Amino acids and related amines in hippocampus of sedentary female F344 rats

Hippocampus was taken from adult female Fischer 344 rats that served as sedentary controls in an endurance treadmill training study. The rats were about six months old at the start and spent 8 weeks being placed on a stationary treadmill on the same schedule as the trained animals. Frozen tissue powder was homogenized, spiked with isotope-labelled standards, deproteinized and measured for a fixed panel of amino acids and related amines by targeted LC-MS/MS.

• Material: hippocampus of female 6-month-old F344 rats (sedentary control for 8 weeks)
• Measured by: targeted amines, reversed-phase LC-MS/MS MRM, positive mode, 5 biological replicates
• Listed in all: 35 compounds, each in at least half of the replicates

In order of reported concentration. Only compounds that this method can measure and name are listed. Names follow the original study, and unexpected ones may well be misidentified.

1. Glutamic acid
2. Glutamine
3. Taurine
4. 4-Aminobutyric acid
5. Aspartic acid
6. Phosphoethanolamine
7. Serine
8. Glycine
9. Alanine
10. Threonine
11. Lysine
12. Ethanolamine
13. Arginine
14. Asparagine
15. Leucine
16. Valine
17. Proline
18. Tyrosine
19. Phenylalanine
20. Isoleucine
21. beta-Alanine
22. Citrulline
23. Cystathionine
24. Methionine
25. Histidine
26. Tryptophan
27. Cysteine
28. 2-Aminobutyric acid
29. 2-Aminoadipic acid
30. Ornithine
31. 1-Methylhistidine
32. Hydroxyproline
33. Carnosine; seen in 4 of 5
34. 3-Aminoisobutyric acid
35. Sarcosine

Glutamate leads the panel, followed by glutamine and taurine, with the inhibitory transmitter GABA next. This fits the brain's large glutamate–glutamine cycling between neurons and astrocytes. Phosphoethanolamine, a phospholipid precursor, also ranks above most essential amino acids.